**Proteome of Escherichia coli K-12 BW25113 grown in YT broth with Ca/HEPES buffer [1-246 of 2460]**

BW25113 is the K-12 parent strain of the Keio single-gene deletion collection. Here it was grown for 12 hours at 29°C with shaking in YT broth mixed with calcium/HEPES buffer, the medium used for predation experiments with the bacterial predator Bdellovibrio bacteriovorus but with no predator added. A fixed number of cells was pelleted, lysed whole and analysed by shotgun proteomics.

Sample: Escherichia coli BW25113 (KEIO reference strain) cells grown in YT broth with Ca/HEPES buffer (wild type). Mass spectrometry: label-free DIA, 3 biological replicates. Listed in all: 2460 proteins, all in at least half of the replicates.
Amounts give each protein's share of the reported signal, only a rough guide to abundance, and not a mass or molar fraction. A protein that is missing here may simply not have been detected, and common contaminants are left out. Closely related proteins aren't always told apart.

| Rank | Gene name | Accession | Description | Share (ppm) |
| --- | --- | --- | --- | --- |
| 1 | osmY | P0AFH8 | Osmotically-inducible protein Y | 33000 |
| 2 | tufA/tufB | P0CE47 | Elongation factor Tu 1 | 26000 |
| 3 | aceA | P0A9G6 | Isocitrate lyase | 21000 |
| 4 | hupA | P0ACF0 | DNA-binding protein HU-alpha | 13000 |
| 5 | tnaA | P0A853 | Tryptophanase | 13000 |
| 6 | ahpC | P0AE08 | Alkyl hydroperoxide reductase C | 12000 |
| 7 | ompA | P0A910 | Outer membrane protein A | 10000 |
| 8 | oppA | P23843 | Periplasmic oligopeptide-binding protein OppA | 9800 |
| 9 | rpsA | P0AG67 | Small ribosomal subunit protein bS1 | 8300 |
| 10 | yjbJ | P68206 | UPF0337 protein YjbJ | 8000 |
| 11 | rplJ | P0A7J3 | Large ribosomal subunit protein uL10 | 7900 |
| 12 | gapA | P0A9B2 | Glyceraldehyde-3-phosphate dehydrogenase A | 7900 |
| 13 | dps | P0ABT2 | DNA protection during starvation protein | 7800 |
| 14 | rpsD | P0A7V8 | Small ribosomal subunit protein uS4 | 7700 |
| 15 | rplA | P0A7L0 | Large ribosomal subunit protein uL1 | 7500 |
| 16 | rpsH | P0A7W7 | Small ribosomal subunit protein uS8 | 7500 |
| 17 | rpsI | P0A7X3 | Small ribosomal subunit protein uS9 | 7500 |
| 18 | aceB | P08997 | Malate synthase A | 7300 |
| 19 | pgk | P0A799 | Phosphoglycerate kinase | 6800 |
| 20 | ompC | P06996 | Outer membrane porin C | 6600 |
| 21 | rpsJ | P0A7R5 | Small ribosomal subunit protein uS10 | 6500 |
| 22 | rplE | P62399 | Large ribosomal subunit protein uL5 | 6100 |
| 23 | rpsE | P0A7W1 | Small ribosomal subunit protein uS5 | 6000 |
| 24 | rpmG | P0A7N9 | Large ribosomal subunit protein bL33 | 5800 |
| 25 | icd | P08200 | Isocitrate dehydrogenase [NADP] | 5800 |
| 26 | rpsR | P0A7T7 | Small ribosomal subunit protein bS18 | 5600 |
| 27 | hns | P0ACF8 | DNA-binding protein H-NS | 5400 |
| 28 | rpsO | P0ADZ4 | Small ribosomal subunit protein uS15 | 5400 |
| 29 | ompF | P02931 | Outer membrane porin F | 5300 |
| 30 | dppA | P23847 | Dipeptide-binding protein | 5300 |
| 31 | rplF | P0AG55 | Large ribosomal subunit protein uL6 | 5200 |
| 32 | rplP | P0ADY7 | Large ribosomal subunit protein uL16 | 5000 |
| 33 | crr | P69783 | PTS system glucose-specific EIIA component | 5000 |
| 34 | cysK | P0ABK5 | Cysteine synthase A | 4800 |
| 35 | eno | P0A6P9 | Enolase | 4700 |
| 36 | gatZ | P0C8J8 | D-tagatose-1,6-bisphosphate aldolase subunit GatZ | 4700 |
| 37 | cspE | P0A972 | Cold shock-like protein CspE | 4700 |
| 38 | fusA | P0A6M8 | Elongation factor G | 4600 |
| 39 | rplC | P60438 | Large ribosomal subunit protein uL3 | 4600 |
| 40 | rpsC | P0A7V3 | Small ribosomal subunit protein uS3 | 4600 |
| 41 | sra | P68191 | Stationary-phase-induced ribosome-associated protein | 4600 |
| 42 | rpsS | P0A7U3 | Small ribosomal subunit protein uS19 | 4300 |
| 43 | rplI | P0A7R1 | Large ribosomal subunit protein bL9 | 4300 |
| 44 | tsf | P0A6P1 | Elongation factor Ts | 4200 |
| 45 | gnd | P00350 | 6-phosphogluconate dehydrogenase, decarboxylating | 4200 |
| 46 | rpsT | P0A7U7 | Small ribosomal subunit protein bS20 | 4000 |
| 47 | mdh | P61889 | Malate dehydrogenase | 3800 |
| 48 | rplV | P61175 | Large ribosomal subunit protein uL22 | 3800 |
| 49 | ihfA | P0A6X7 | Integration host factor subunit alpha | 3700 |
| 50 | gabT | P22256 | 4-aminobutyrate aminotransferase GabT | 3700 |
| 51 | frr | P0A805 | Ribosome-recycling factor | 3700 |
| 52 | fliC | P04949 | Flagellin | 3500 |
| 53 | rpsK | P0A7R9 | Small ribosomal subunit protein uS11 | 3400 |
| 54 | tig | P0A850 | Trigger factor | 3400 |
| 55 | rmf | P0AFW2 | Ribosome modulation factor | 3400 |
| 56 | sodA | P00448 | Superoxide dismutase [Mn] | 3300 |
| 57 | rplK | P0A7J7 | Large ribosomal subunit protein uL11 | 3300 |
| 58 | rplD | P60723 | Large ribosomal subunit protein uL4 | 3200 |
| 59 | sucC | P0A836 | Succinate--CoA ligase [ADP-forming] subunit beta | 3200 |
| 60 | rplU | P0AG48 | Large ribosomal subunit protein bL21 | 3200 |
| 61 | glyA | P0A825 | Serine hydroxymethyltransferase | 3200 |
| 62 | rpsM | P0A7S9 | Small ribosomal subunit protein uS13 | 3200 |
| 63 | gatY | P0C8J6 | D-tagatose-1,6-bisphosphate aldolase subunit GatY | 3100 |
| 64 | rplX | P60624 | Large ribosomal subunit protein uL24 | 3100 |
| 65 | yahO | P75694 | Uncharacterized protein YahO | 3100 |
| 66 | gpmA | P62707 | 2,3-bisphosphoglycerate-dependent phosphoglycerate mutase | 3000 |
| 67 | argT | P09551 | Lysine/arginine/ornithine-binding periplasmic protein | 3000 |
| 68 | sucD | P0AGE9 | Succinate--CoA ligase [ADP-forming] subunit alpha | 3000 |
| 69 | glnA | P0A9C5 | Glutamine synthetase | 3000 |
| 70 | rplM | P0AA10 | Large ribosomal subunit protein uL13 | 2900 |
| 71 | groES | P0A6F9 | Co-chaperonin GroES | 2900 |
| 72 | malE | P0AEX9 | Maltose/maltodextrin-binding periplasmic protein | 2900 |
| 73 | rplL | P0A7K2 | Large ribosomal subunit protein bL12 | 2900 |
| 74 | rpmB | P0A7M2 | Large ribosomal subunit protein bL28 | 2900 |
| 75 | rplQ | P0AG44 | Large ribosomal subunit protein bL17 | 2900 |
| 76 | wrbA | P0A8G6 | NAD(P)H dehydrogenase (quinone) | 2900 |
| 77 | rpsQ | P0AG63 | Small ribosomal subunit protein uS17 | 2900 |
| 78 | talB | P0A870 | Transaldolase B | 2700 |
| 79 | aceE | P0AFG8 | Pyruvate dehydrogenase E1 component | 2700 |
| 80 | fbaA | P0AB71 | Fructose-bisphosphate aldolase class 2 | 2600 |
| 81 | hupB | P0ACF4 | DNA-binding protein HU-beta | 2600 |
| 82 | atpD | P0ABB4 | ATP synthase subunit beta | 2600 |
| 83 | tpx | P0A862 | Thiol peroxidase | 2500 |
| 84 | sodB | P0AGD3 | Superoxide dismutase [Fe] | 2500 |
| 85 | rpsG | P02359 | Small ribosomal subunit protein uS7 | 2500 |
| 86 | fabA | P0A6Q3 | 3-hydroxydecanoyl-[acyl-carrier-protein] dehydratase | 2500 |
| 87 | rpsU | P68679 | Small ribosomal subunit protein bS21 | 2500 |
| 88 | yqjD | P64581 | Uncharacterized protein YqjD | 2500 |
| 89 | rpsF | P02358 | Small ribosomal subunit protein bS6 | 2400 |
| 90 | gatC | P69831 | PTS system galactitol-specific EIIC component | 2400 |
| 91 | aldA | P25553 | Lactaldehyde dehydrogenase | 2400 |
| 92 | ridA | P0AF93 | 2-iminobutanoate/2-iminopropanoate deaminase | 2400 |
| 93 | atpA | P0ABB0 | ATP synthase subunit alpha | 2400 |
| 94 | acs | P27550 | Acetyl-coenzyme A synthetase | 2400 |
| 95 | gltA | P0ABH7 | Citrate synthase | 2400 |
| 96 | ycaC | P21367 | Probable hydrolase YcaC | 2300 |
| 97 | rpsL | P0A7S3 | Small ribosomal subunit protein uS12 | 2300 |
| 98 | modA | P37329 | Molybdate-binding protein ModA | 2300 |
| 99 | rplS | P0A7K6 | Large ribosomal subunit protein bL19 | 2300 |
| 100 | rplR | P0C018 | Large ribosomal subunit protein uL18 | 2200 |
| 101 | fabI | P0AEK4 | Enoyl-[acyl-carrier-protein] reductase [NADH] FabI | 2200 |
| 102 | osmE | P0ADB1 | Osmotically-inducible putative lipoprotein OsmE | 2200 |
| 103 | tcyJ | P0AEM9 | L-cystine-binding protein TcyJ | 2200 |
| 104 | fabB | P0A953 | 3-oxoacyl-[acyl-carrier-protein] synthase 1 | 2100 |
| 105 | rpoB | P0A8V2 | DNA-directed RNA polymerase subunit beta | 2100 |
| 106 | rpoA | P0A7Z4 | DNA-directed RNA polymerase subunit alpha | 2100 |
| 107 | aspC | P00509 | Aspartate aminotransferase | 2100 |
| 108 | rplB | P60422 | Large ribosomal subunit protein uL2 | 2100 |
| 109 | sucB | P0AFG6 | Dihydrolipoyllysine-residue succinyltransferase component of 2-oxoglutarate dehydrogenase complex | 2000 |
| 110 | rpsP | P0A7T3 | Small ribosomal subunit protein bS16 | 2000 |
| 111 | rpsB | P0A7V0 | Small ribosomal subunit protein uS2 | 2000 |
| 112 | purA | P0A7D4 | Adenylosuccinate synthetase | 1900 |
| 113 | glaH | P76621 | Glutarate 2-hydroxylase | 1900 |
| 114 | groEL | P0A6F5 | Chaperonin GroEL | 1900 |
| 115 | dnaK | P0A6Y8 | Chaperone protein DnaK | 1900 |
| 116 | gltI | P37902 | Glutamate/aspartate import solute-binding protein | 1900 |
| 117 | rplY | P68919 | Large ribosomal subunit protein bL25 | 1900 |
| 118 | ssb | P0AGE0 | Single-stranded DNA-binding protein | 1900 |
| 119 | rplN | P0ADY3 | Large ribosomal subunit protein uL14 | 1900 |
| 120 | glnH | P0AEQ3 | Glutamine-binding periplasmic protein | 1800 |
| 121 | Y-FGCZCont00261 | Y-FGCZCont00261 | zz_FGCZCont0260_FGCZCont0260_FGCZCont0260 iRT protein with AAAA spacer | 1800 |
| 122 | crp | P0ACJ8 | DNA-binding transcriptional dual regulator CRP | 1800 |
| 123 | cspC | P0A9Y6 | Cold shock-like protein CspC | 1800 |
| 124 | pyrI | P0A7F3 | Aspartate carbamoyltransferase regulatory chain | 1700 |
| 125 | acnB | P36683 | Aconitate hydratase B | 1700 |
| 126 | fbaB | P0A991 | Fructose-bisphosphate aldolase class 1 | 1700 |
| 127 | dksA | P0ABS1 | RNA polymerase-binding transcription factor DksA | 1700 |
| 128 | pflB | P09373 | Formate acetyltransferase 1 | 1700 |
| 129 | gatA | P69828 | PTS system galactitol-specific EIIA component | 1700 |
| 130 | osmC | P0C0L2 | Peroxiredoxin OsmC | 1600 |
| 131 | sdhA | P0AC41 | Succinate dehydrogenase flavoprotein subunit | 1600 |
| 132 | deoD | P0ABP8 | Purine nucleoside phosphorylase DeoD-type | 1600 |
| 133 | aldB | P37685 | Aldehyde dehydrogenase B | 1600 |
| 134 | skp | P0AEU7 | Chaperone protein Skp | 1600 |
| 135 | adk | P69441 | Adenylate kinase | 1600 |
| 136 | upp | P0A8F0 | Uracil phosphoribosyltransferase | 1600 |
| 137 | rpmA | P0A7L8 | Large ribosomal subunit protein bL27 | 1500 |
| 138 | gadA/gadB | P69908 | Glutamate decarboxylase alpha | 1500 |
| 139 | carB | P00968 | Carbamoyl phosphate synthase large chain | 1500 |
| 140 | rpmD | P0AG51 | Large ribosomal subunit protein uL30 | 1500 |
| 141 | ygiW | P0ADU5 | Protein YgiW | 1500 |
| 142 | fabG | P0AEK2 | 3-oxoacyl-[acyl-carrier-protein] reductase FabG | 1500 |
| 143 | acnA | P25516 | Aconitate hydratase A | 1500 |
| 144 | ytfQ | P39325 | Galactofuranose-binding protein YtfQ | 1500 |
| 145 | rbsB | P02925 | Ribose import binding protein RbsB | 1500 |
| 146 | rplO | P02413 | Large ribosomal subunit protein uL15 | 1400 |
| 147 | glcB | P37330 | Malate synthase G | 1400 |
| 148 | pckA | P22259 | Phosphoenolpyruvate carboxykinase (ATP) | 1400 |
| 149 | pnp | P05055 | Polyribonucleotide nucleotidyltransferase | 1400 |
| 150 | mglB | P0AEE5 | D-galactose/methyl-galactoside binding periplasmic protein MglB | 1400 |
| 151 | ppiB | P23869 | Peptidyl-prolyl cis-trans isomerase B | 1400 |
| 152 | sucA | P0AFG3 | 2-oxoglutarate dehydrogenase E1 component | 1400 |
| 153 | fkpA | P45523 | FKBP-type peptidyl-prolyl cis-trans isomerase FkpA | 1400 |
| 154 | rpsN | P0AG59 | Small ribosomal subunit protein uS14 | 1400 |
| 155 | nusG | P0AFG0 | Transcription termination/antitermination protein NusG | 1300 |
| 156 | kbp | P0ADE6 | Potassium binding protein Kbp | 1300 |
| 157 | astC | P77581 | Succinylornithine transaminase | 1300 |
| 158 | glpK | P0A6F3 | Glycerol kinase | 1300 |
| 159 | tktA | P27302 | Transketolase 1 | 1300 |
| 160 | adhE | P0A9Q7 | Bifunctional aldehyde-alcohol dehydrogenase AdhE | 1300 |
| 161 | lpdA | P0A9P0 | Dihydrolipoyl dehydrogenase | 1300 |
| 162 | purC | P0A7D7 | Phosphoribosylaminoimidazole-succinocarboxamide synthase | 1300 |
| 163 | treA | P13482 | Periplasmic trehalase | 1300 |
| 164 | sspA | P0ACA3 | Stringent starvation protein A | 1300 |
| 165 | ihfB | P0A6Y1 | Integration host factor subunit beta | 1300 |
| 166 | katE | P21179 | Catalase HPII | 1300 |
| 167 | ytfJ | P39187 | Uncharacterized protein YtfJ | 1300 |
| 168 | thrA | P00561 | Bifunctional aspartokinase/homoserine dehydrogenase 1 | 1300 |
| 169 | agp | P19926 | Glucose-1-phosphatase | 1300 |
| 170 | gcvP | P33195 | Glycine dehydrogenase (decarboxylating) | 1300 |
| 171 | ppnP | P0C037 | Pyrimidine/purine nucleoside phosphorylase | 1300 |
| 172 | yeaG | P0ACY3 | Serine/threonine kinase YeaG | 1300 |
| 173 | gcvT | P27248 | Aminomethyltransferase | 1300 |
| 174 | pgi | P0A6T1 | Glucose-6-phosphate isomerase | 1200 |
| 175 | patD | P77674 | Gamma-aminobutyraldehyde dehydrogenase | 1200 |
| 176 | elaB | P0AEH5 | Protein ElaB | 1200 |
| 177 | ndk | P0A763 | Nucleoside diphosphate kinase | 1200 |
| 178 | ppsA | P23538 | Phosphoenolpyruvate synthase | 1200 |
| 179 | yaeH | P62768 | UPF0325 protein YaeH | 1200 |
| 180 | ydcS | P76108 | Bifunctional polyhydroxybutyrate synthase / ABC transporter periplasmic binding protein | 1200 |
| 181 | tpiA | P0A858 | Triosephosphate isomerase | 1200 |
| 182 | pykF | P0AD61 | Pyruvate kinase I | 1200 |
| 183 | lsrF | P76143 | 3-hydroxy-5-phosphonooxypentane-2,4-dione thiolase | 1100 |
| 184 | ompX | P0A917 | Outer membrane protein X | 1100 |
| 185 | gabD | P25526 | Succinate-semialdehyde dehydrogenase [NADP(+)] GabD | 1100 |
| 186 | glyS | P00961 | Glycine--tRNA ligase beta subunit | 1100 |
| 187 | deoB | P0A6K6 | Phosphopentomutase | 1100 |
| 188 | ynhG | P76193 | Probable L,D-transpeptidase YnhG | 1100 |
| 189 | grcA | P68066 | Autonomous glycyl radical cofactor | 1100 |
| 190 | hslU | P0A6H5 | ATP-dependent protease ATPase subunit HslU | 1100 |
| 191 | serS | P0A8L1 | Serine--tRNA ligase | 1100 |
| 192 | aceF | P06959 | Dihydrolipoyllysine-residue acetyltransferase component of pyruvate dehydrogenase complex | 1100 |
| 193 | yahK | P75691 | Aldehyde reductase YahK | 1100 |
| 194 | adhP | P39451 | Alcohol dehydrogenase, propanol-preferring | 1100 |
| 195 | ydfG | P39831 | NADP-dependent 3-hydroxy acid dehydrogenase YdfG | 1000 |
| 196 | ptsI | P08839 | Phosphoenolpyruvate-protein phosphotransferase | 1000 |
| 197 | hchA | P31658 | Protein/nucleic acid deglycase 1 | 1000 |
| 198 | pepD | P15288 | Cytosol non-specific dipeptidase | 1000 |
| 199 | pfkA | P0A796 | ATP-dependent 6-phosphofructokinase isozyme 1 | 1000 |
| 200 | lpp | P69776 | Major outer membrane lipoprotein Lpp | 1000 |
| 201 | guaC | P60560 | GMP reductase | 990 |
| 202 | udp | P12758 | Uridine phosphorylase | 990 |
| 203 | ugpB | P0AG80 | sn-glycerol-3-phosphate-binding periplasmic protein UgpB | 990 |
| 204 | msyB | P25738 | Acidic protein MsyB | 980 |
| 205 | rpmF | P0A7N4 | Large ribosomal subunit protein bL32 | 980 |
| 206 | aspS | P21889 | Aspartate--tRNA ligase | 970 |
| 207 | cydB | P0ABK2 | Cytochrome bd-I ubiquinol oxidase subunit 2 | 940 |
| 208 | gadB | P69910 | Glutamate decarboxylase beta | 940 |
| 209 | kbl | P0AB77 | 2-amino-3-ketobutyrate coenzyme A ligase | 940 |
| 210 | tsx | P0A927 | Nucleoside-specific channel-forming protein Tsx | 930 |
| 211 | ilvH | P00894 | Acetolactate synthase isozyme 3 small subunit | 920 |
| 212 | prs | P0A717 | Ribose-phosphate pyrophosphokinase | 910 |
| 213 | fabZ | P0A6Q6 | 3-hydroxyacyl-[acyl-carrier-protein] dehydratase FabZ | 910 |
| 214 | rplT | P0A7L3 | Large ribosomal subunit protein bL20 | 910 |
| 215 | cyoB | P0ABI8 | Cytochrome bo(3) ubiquinol oxidase subunit 1 | 900 |
| 216 | eco | P23827 | Ecotin | 890 |
| 217 | mreB | P0A9X4 | Cell shape-determining protein MreB | 890 |
| 218 | mlaC | P0ADV7 | Intermembrane phospholipid transport system binding protein MlaC | 880 |
| 219 | yegP | P76402 | UPF0339 protein YegP | 880 |
| 220 | prpB | P77541 | 2-methylisocitrate lyase | 870 |
| 221 | gatD | P0A9S3 | Galactitol 1-phosphate 5-dehydrogenase | 870 |
| 222 | dapD | P0A9D8 | 2,3,4,5-tetrahydropyridine-2,6-dicarboxylate N-succinyltransferase | 870 |
| 223 | trxA | P0AA25 | Thioredoxin 1 | 860 |
| 224 | rpoC | P0A8T7 | DNA-directed RNA polymerase subunit beta' | 860 |
| 225 | rpmC | P0A7M6 | Large ribosomal subunit protein uL29 | 850 |
| 226 | lrp | P0ACJ0 | Leucine-responsive regulatory protein | 840 |
| 227 | ileS | P00956 | Isoleucine--tRNA ligase | 840 |
| 228 | gcvH | P0A6T9 | Glycine cleavage system H protein | 840 |
| 229 | pyrB | P0A786 | Aspartate carbamoyltransferase catalytic subunit | 830 |
| 230 | pyrG | P0A7E5 | CTP synthase | 830 |
| 231 | pheT | P07395 | Phenylalanine--tRNA ligase beta subunit | 830 |
| 232 | bipA | P0DTT0 | Large ribosomal subunit assembly factor BipA | 820 |
| 233 | manX | P69797 | PTS system mannose-specific EIIAB component | 820 |
| 234 | pepN | P04825 | Aminopeptidase N | 810 |
| 235 | kdsA | P0A715 | 2-dehydro-3-deoxyphosphooctonate aldolase | 810 |
| 236 | fabF | P0AAI5 | 3-oxoacyl-[acyl-carrier-protein] synthase 2 | 810 |
| 237 | infC | P0A707 | Translation initiation factor IF-3 | 810 |
| 238 | yajO | P77735 | 1-deoxyxylulose-5-phosphate synthase YajO | 800 |
| 239 | uspF | P37903 | Universal stress protein F | 800 |
| 240 | nusA | P0AFF6 | Transcription termination/antitermination protein NusA | 790 |
| 241 | slp | P37194 | Outer membrane protein Slp | 790 |
| 242 | slyD | P0A9K9 | FKBP-type peptidyl-prolyl cis-trans isomerase SlyD | 790 |
| 243 | aspA | P0AC38 | Aspartate ammonia-lyase | 790 |
| 244 | atpG | P0ABA6 | ATP synthase gamma chain | 790 |
| 245 | yfbU | P0A8W8 | UPF0304 protein YfbU | 790 |
| 246 | guaA | P04079 | GMP synthase [glutamine-hydrolyzing] | 770 |

Alongside translation factors, ribosomal proteins and glycolytic enzymes, stationary-phase and stress proteins such as OsmY, Dps, Sra and AhpC rank near the top. So do the glyoxylate-shunt enzymes isocitrate lyase and malate synthase, and tryptophanase. This fits cells entering stationary phase on amino-acid-rich medium after 12 hours of growth.